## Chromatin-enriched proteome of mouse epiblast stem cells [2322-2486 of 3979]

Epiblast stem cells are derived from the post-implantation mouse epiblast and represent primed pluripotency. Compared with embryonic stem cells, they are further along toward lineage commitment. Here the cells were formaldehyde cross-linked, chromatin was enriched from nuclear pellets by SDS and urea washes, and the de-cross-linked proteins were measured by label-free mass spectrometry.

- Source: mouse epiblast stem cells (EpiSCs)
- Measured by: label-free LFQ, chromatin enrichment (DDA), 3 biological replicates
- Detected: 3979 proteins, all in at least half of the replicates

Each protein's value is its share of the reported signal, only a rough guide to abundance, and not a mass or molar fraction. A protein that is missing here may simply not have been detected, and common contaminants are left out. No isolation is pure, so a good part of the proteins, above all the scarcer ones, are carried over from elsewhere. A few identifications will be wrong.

Chromatin remodeling regulator CECR2 (Cecr2): 29 ppm, annotated in: nucleus; ATP-dependent RNA helicase DHX30 (Dhx30): 29 ppm, annotated in: cytoplasm and mitochondrion; Epsin-2 (Epn2): 29 ppm, annotated in: cytoplasm; Transcription termination factor 2 (Ttf2): 29 ppm, annotated in: cytoplasm and nucleus; Mis18-binding protein 1 (Mis18bp1): 29 ppm, annotated in: nucleus and chromosome; E3 ubiquitin-protein ligase TRIM35 (Trim35): 29 ppm, annotated in: cytoplasm and nucleus; E3 SUMO-protein ligase NSE2 (Nsmce2): 29 ppm, annotated in: nucleus and chromosome; Tyrosine-protein phosphatase non-receptor type 11 (Ptpn11): 29 ppm, annotated in: cytoplasm; Zinc fingers and homeoboxes protein 2 (Zhx2): 29 ppm, annotated in: nucleus; UDP-N-acetylhexosamine pyrophosphorylase-like protein 1 (Uap1l1): 29 ppm; tRNA (guanine(37)-N(1))-methyltransferase (Trmt5): 29 ppm, annotated in: mitochondrion and nucleus; Paladin (Pald1): 29 ppm, annotated in: cytoplasm and cytosol; Small ribosomal subunit protein eS27-like (Rps27l): 29 ppm; BRCA2-interacting transcriptional repressor EMSY (Emsy): 29 ppm, annotated in: nucleus.
Kinesin-like protein KIF18B (Kif18b): 29 ppm, annotated in: nucleus and cytoplasm; Importin-8 (Ipo8): 29 ppm, annotated in: cytoplasm and nucleus; U4/U6.U5 small nuclear ribonucleoprotein 27 kDa protein (Snrnp27): 29 ppm, annotated in: nucleus; InaD-like protein (Patj): 29 ppm, annotated in: cell junction and tight junction; Proline-rich coiled-coil 2B (Prrc2b): 29 ppm; NEDD8-activating enzyme E1 catalytic subunit (Uba3): 29 ppm; ADP-ribosylation factor GTPase-activating protein 2 (Arfgap2): 29 ppm, annotated in: cytoplasm and Golgi; tRNA (guanine(6)-N(2))-methyltransferase THUMP3 (Thumpd3): 28 ppm, annotated in: cytoplasm; Inosine triphosphate pyrophosphatase (Itpa): 28 ppm, annotated in: cytoplasm; Vacuolar protein sorting-associated protein 28 homolog (Vps28): 28 ppm, annotated in: cell membrane and late endosome membrane; High mobility group protein 20A (Hmg20a): 28 ppm, annotated in: nucleus; Vertnin (Vrtn): 28 ppm, annotated in: nucleus; Mediator of RNA polymerase II transcription subunit 25 (Med25): 28 ppm, annotated in: nucleus; Kinetochore protein Nuf2 (Nuf2): 28 ppm, annotated in: nucleus and chromosome.
NF-kappa-B-repressing factor (Nkrf): 28 ppm, annotated in: nucleus and nucleolus; Phosphomannomutase 1 (Pmm1): 28 ppm, annotated in: cytoplasm; Abasic site processing protein HMCES (Hmces): 28 ppm, annotated in: chromosome; Replication protein A 14 kDa subunit (Rpa3): 28 ppm, annotated in: nucleus; Nardilysin (Nrdc): 28 ppm, annotated in: mitochondrion and cell projection; Basal cell adhesion molecule (Bcam): 28 ppm, annotated in: cell membrane; Transcription elongation factor SPT4-B (Supt4h1b/Supt4h1a): 28 ppm, annotated in: nucleus; Fanconi anemia group A protein homolog (Fanca): 28 ppm, annotated in: nucleus and cytoplasm; Small glutamine-rich tetratricopeptide repeat-containing protein alpha (Sgta): 28 ppm, annotated in: cytoplasm and nucleus; Ubiquitin-conjugating enzyme E2 R1 (Cdc34): 28 ppm, annotated in: cytoplasm and nucleus; Kinesin-like protein KIF21A (Kif21a): 28 ppm, annotated in: cytoplasm and cytoskeleton; Proteasome subunit alpha type-6 (Psma6): 28 ppm, annotated in: cytoplasm and nucleus; Ankyrin repeat domain-containing protein 11 (Ankrd11): 28 ppm, annotated in: nucleus; Ubiquitin-conjugating enzyme E2 S (Ube2s): 28 ppm.
Probable ribosome biogenesis protein RLP24 (Rsl24d1): 28 ppm, annotated in: nucleus and nucleolus; Transcription termination factor 1 (Ttf1): 28 ppm, annotated in: nucleus and nucleolus; Glycerol-3-phosphate phosphatase (Pgp): 28 ppm; Gm3604: 28 ppm; Protein Spindly (Spdl1): 28 ppm, annotated in: cytoplasm and cytoskeleton; Dual specificity protein phosphatase 3 (Dusp3): 28 ppm, annotated in: nucleus and cytoplasm; Protein BANP (Banp): 28 ppm, annotated in: nucleus and cytoplasm; Armadillo repeat-containing protein 8 (Armc8): 28 ppm, annotated in: nucleus and cytoplasm; Porphobilinogen deaminase (Hmbs): 28 ppm, annotated in: cytoplasm and cytosol; Protein diaphanous homolog 3 (Diaph3): 28 ppm, annotated in: cytoplasm and nucleus; Translation initiation factor eIF2B subunit delta (Eif2b4): 27 ppm, annotated in: cytoplasm and cytosol; Kinetochore protein Spc24 (Spc24): 27 ppm, annotated in: nucleus and chromosome; Numb-like protein (Numbl): 27 ppm, annotated in: cytoplasm; Serine/Arginine-related protein 53 (Rsrc1): 27 ppm, annotated in: nucleus and cytoplasm.
Ubiquilin-1 (Ubqln1): 27 ppm, annotated in: nucleus and cytoplasm; Teneurin-3 (Tenm3): 27 ppm, found in 2 of 3, annotated in: cell membrane and cell projection; Peptidyl-prolyl cis-trans isomerase-like 3 (Ppil3): 27 ppm; Protein arginine N-methyltransferase 3 (Prmt3): 27 ppm, annotated in: cytoplasm and cytosol; Programmed cell death protein 6 (Pdcd6): 27 ppm, annotated in: endoplasmic reticulum and cytoplasmic vesicle; KAT8 regulatory NSL complex subunit 3 (Kansl3): 27 ppm, annotated in: nucleus and mitochondrion; Rab3 GTPase-activating protein non-catalytic subunit (Rab3gap2): 27 ppm, annotated in: cytoplasm and endoplasmic reticulum; DNA-directed RNA polymerases I and III subunit RPAC1 (Polr1c): 27 ppm, annotated in: nucleus and cytoplasm; SEC23-interacting protein (Sec23ip): 27 ppm, annotated in: cytoplasmic vesicle and copii-coated vesicle membrane; PR domain zinc finger protein 2 (Prdm2): 27 ppm; Medium-chain specific acyl-CoA dehydrogenase, mitochondrial (Acadm): 27 ppm, annotated in: mitochondrion; Ubiquitin-conjugating enzyme E2 Z (Ube2z): 27 ppm, annotated in: cytoplasm and nucleus; Vesicle-trafficking protein SEC22b (Sec22b): 27 ppm, annotated in: endoplasmic reticulum and Golgi; Ras-related protein Rab-5B (Rab5b): 27 ppm, annotated in: cell membrane and early endosome membrane.
Conserved oligomeric Golgi complex subunit 7 (Cog7): 27 ppm, annotated in: Golgi; Gamma-tubulin complex component 2 (Tubgcp2): 27 ppm, annotated in: cytoplasm and cytoskeleton; Dr1-associated corepressor (Drap1): 27 ppm, annotated in: nucleus; SHC-transforming protein 1 (Shc1): 27 ppm, annotated in: cytoplasm and cell junction; Poly(ADP-ribose) glycohydrolase (Parg): 27 ppm, annotated in: nucleus; Rho GTPase-activating protein 35 (Arhgap35): 27 ppm, annotated in: cytoplasm and cytoskeleton; Chaperone Ric-8A (Ric8a): 27 ppm, annotated in: cytoplasm and cell cortex; F-box only protein 22 (Fbxo22): 27 ppm, annotated in: cytoplasm and myofibril; Kinetochore protein NDC80 homolog (Ndc80): 27 ppm, annotated in: nucleus and chromosome; Chromatin-remodeling ATPase INO80 (Ino80): 27 ppm, annotated in: cytoplasm and nucleus; Sister chromatid cohesion protein DCC1 (DSCC1): 27 ppm, annotated in: nucleus; Nuclear receptor coactivator 2 (Ncoa2): 27 ppm, annotated in: nucleus; RNA-binding protein NOB1 (Nob1): 26 ppm, annotated in: nucleus; Tubulin gamma-1 chain (Tubg1/Tubg2): 26 ppm, annotated in: cytoplasm and cytoskeleton.
Ribosomal protein S6 kinase alpha-3 (Rps6ka3): 26 ppm, annotated in: nucleus and cytoplasm; AT-rich interactive domain-containing protein 4A (Arid4a): 26 ppm, annotated in: nucleus; Opioid growth factor receptor (Ogfr): 26 ppm, annotated in: cytoplasm and nucleus; Prolyl 3-hydroxylase OGFOD1 (Ogfod1): 26 ppm, annotated in: cytoplasm and nucleus; TATA element modulatory factor (Tmf1): 26 ppm, annotated in: cytoplasm and nucleus; N-alpha-acetyltransferase 50 (Naa50): 26 ppm, annotated in: cytoplasm and nucleus; UDP-glucose:glycoprotein glucosyltransferase 1 (Uggt1): 26 ppm, annotated in: endoplasmic reticulum; NudC domain-containing protein 3 (Nudcd3): 26 ppm; Rho GTPase-activating protein 21 (Arhgap21): 26 ppm, annotated in: Golgi and cell junction; Vesicle-associated membrane protein-associated protein B (Vapb): 26 ppm, annotated in: endoplasmic reticulum; Pre-mRNA-processing factor 39 (Prpf39): 26 ppm, annotated in: nucleus; Tetratricopeptide repeat protein 5 (Ttc5): 26 ppm, annotated in: nucleus and cytoplasm; Ribonucleoside-diphosphate reductase subunit M2 (Rrm2): 26 ppm, annotated in: cytoplasm and nucleus; Alpha-parvin (Parva): 26 ppm, annotated in: cell junction and focal adhesion.
Signal transducing adapter molecule 2 (Stam2): 26 ppm, annotated in: cytoplasm and early endosome membrane; Leucine-rich repeat flightless-interacting protein 2 (Lrrfip2): 26 ppm; Presequence protease, mitochondrial (Pitrm1): 26 ppm, found in 2 of 3, annotated in: mitochondrion; Bifunctional epoxide hydrolase 2 (Ephx2): 26 ppm, annotated in: cytoplasm and peroxisome; Guanine nucleotide-binding protein-like 1 (Gnl1): 26 ppm; Glutathione S-transferase Mu 1 (Gstm1): 26 ppm, found in 2 of 3, annotated in: cytoplasm; Intron Large complex component GCFC2 (Gcfc2): 26 ppm, annotated in: nucleus and nucleoplasm; DNA repair protein complementing XP-C cells homolog (Xpc): 26 ppm, annotated in: nucleus and chromosome; HAUS augmin-like complex subunit 3 (Haus3): 26 ppm, annotated in: cytoplasm and cytoskeleton; BRCA1-associated RING domain protein 1 (Bard1): 26 ppm, annotated in: nucleus and cytoplasm; Homologous-pairing protein 2 homolog (Psmc3ip): 26 ppm, annotated in: nucleus; YTH domain-containing family protein 3 (Ythdf3): 26 ppm, annotated in: cytoplasm and cytosol; V-type proton ATPase subunit H (Atp6v1h): 26 ppm, annotated in: cytoplasmic vesicle and clathrin-coated vesicle membrane; Rho GTPase-activating protein 17 (Arhgap17): 26 ppm, annotated in: membrane and cytoplasm.
Zinc finger protein 518B (Znf518b): 26 ppm, annotated in: nucleus; Sec1 family domain-containing protein 1 (Scfd1): 26 ppm, annotated in: cytoplasm and endoplasmic reticulum; TAF6-like RNA polymerase II p300/CBP-associated factor-associated factor 65 kDa subunit 6L (Taf6l): 26 ppm, annotated in: nucleus; Protein NPAT (Npat): 25 ppm, annotated in: nucleus; DNA repair endonuclease XPF (Ercc4): 25 ppm, annotated in: nucleus and chromosome; Sterile alpha motif domain-containing protein 1 (Samd1): 25 ppm, annotated in: nucleus and chromosome; Splicing factor YJU2 (Yju2): 25 ppm, annotated in: nucleus; Cystatin-B (Cstb): 25 ppm, annotated in: cytoplasm; Cell division cycle-associated 7-like protein (Cdca7l): 25 ppm, annotated in: cytoplasm and nucleus; Mitotic checkpoint serine/threonine-protein kinase BUB1 beta (Bub1b): 25 ppm, annotated in: cytoplasm and nucleus; Transcription factor Sp3 (Sp3): 25 ppm, annotated in: nucleus and pml body; Small COPII coat GTPase SAR1A (Sar1a): 25 ppm, annotated in: endoplasmic reticulum and Golgi; Exportin-6 (Xpo6): 25 ppm, annotated in: nucleus and cytoplasm; Nucleoside diphosphate kinase homolog 7 (Nme7): 25 ppm, annotated in: cytoplasm and cytoskeleton.
Annexin A3 (Anxa3): 25 ppm; Peripherin (Prph): 25 ppm, annotated in: cytoplasm and cytoskeleton; E3 ubiquitin-protein ligase RNF169 (Rnf169): 25 ppm, annotated in: chromosome and nucleus; Phosphatidylinositol-3-phosphatase SAC1 (Sacm1l): 25 ppm, annotated in: endoplasmic reticulum and Golgi; Succinate--CoA ligase [ADP-forming] subunit beta, mitochondrial (Sucla2): 25 ppm, annotated in: mitochondrion; Rho-associated protein kinase 1 (Rock1): 25 ppm, annotated in: cytoplasm and cytoskeleton; H/ACA ribonucleoprotein complex non-core subunit NAF1 (Naf1): 25 ppm, annotated in: cytoplasm and nucleus; AP-1 complex subunit mu-2 (Ap1m2): 25 ppm, annotated in: Golgi and cytoplasmic vesicle; Actin nucleation-promoting factor WASL (Wasl): 25 ppm, annotated in: cytoplasm and cytoskeleton; Disks large homolog 1 (Dlg1): 25 ppm, annotated in: cell membrane and basolateral cell membrane; Partitioning defective 6 homolog beta (Pard6b): 25 ppm, annotated in: cytoplasm and cell membrane; Signal recognition particle receptor subunit beta (Srprb): 25 ppm, annotated in: endoplasmic reticulum; AP-3 complex subunit mu-1 (Ap3m1): 25 ppm, annotated in: Golgi and cytoplasmic vesicle membrane; Actin-related protein 2/3 complex subunit 3 (Arpc3): 25 ppm, annotated in: cytoplasm and cytoskeleton.
PCNA-associated factor (Pclaf): 25 ppm, annotated in: nucleus and cytoplasm; Cation-independent mannose-6-phosphate receptor (Igf2r): 25 ppm, annotated in: Golgi and endosome membrane; Tropomodulin-3 (Tmod3): 25 ppm, annotated in: cytoplasm and cytoskeleton; Kin of IRRE-like protein 1 (Kirrel1): 25 ppm, annotated in: cell membrane; DNA polymerase epsilon subunit 2 (Pole2): 25 ppm, annotated in: nucleus; F-actin-uncapping protein LRRC16A (Carmil1): 25 ppm, annotated in: cytoplasm and cytoskeleton; NTF2-related export protein 1 (Nxt1/Nxt2): 25 ppm, annotated in: nucleus and cytoplasm; Lysine-specific demethylase 5A (Kdm5a): 25 ppm, annotated in: nucleus and nucleolus; Zinc finger protein 385A (Znf385a): 25 ppm, annotated in: cytoplasm and nucleus; Integrin alpha-6 (Itga6): 25 ppm, annotated in: cell membrane; DNA-directed RNA polymerase I subunit RPA43 (Polr1f): 25 ppm, annotated in: nucleus and nucleolus; Phosphoinositide 3-kinase regulatory subunit 4 (Pik3r4): 25 ppm, annotated in: late endosome and cytoplasmic vesicle; Dephospho-CoA kinase domain-containing protein (Dcakd): 25 ppm; Bifunctional coenzyme A synthase (Coasy): 25 ppm, annotated in: cytoplasm and mitochondrion.
IQ motif containing GTPase activating protein 3 (Iqgap3): 25 ppm; Cytoplasmic dynein 1 light intermediate chain 2 (Dync1li2): 25 ppm, annotated in: cytoplasm and cytoskeleton; Spartin (Spart): 25 ppm, annotated in: cytoplasm and midbody; Exosome complex component RRP46 (Exosc5): 24 ppm, annotated in: nucleus and nucleolus; Unconventional myosin-Va (Myo5a): 24 ppm; DDB1- and CUL4-associated factor 7 (Dcaf7): 24 ppm, annotated in: cytoplasm and nucleus; Vacuolar protein sorting-associated protein 51 homolog (Vps51): 24 ppm, annotated in: Golgi and recycling endosome; PHD finger protein 21A (Phf21a): 24 ppm, annotated in: nucleus; Antiviral innate immune response receptor RIG-I (Rigi): 24 ppm, annotated in: cytoplasm and cell projection; General transcription factor IIH subunit 2 (Gtf2h2): 24 ppm, annotated in: nucleus; Heme oxygenase 1 (Hmox1): 24 ppm, annotated in: endoplasmic reticulum.